Sod2 – Superoxide dismutase, Cavia porcellus

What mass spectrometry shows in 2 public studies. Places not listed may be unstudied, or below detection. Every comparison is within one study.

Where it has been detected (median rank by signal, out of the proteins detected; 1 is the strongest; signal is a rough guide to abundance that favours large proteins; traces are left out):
- cochlea: rank 220 of 1300 (1 study)
- retina: rank 830 of 6600 (1 study)
- sclera: rank 830 of 6100 (1 study)
- choroid: rank 1600 of 6700 (1 study)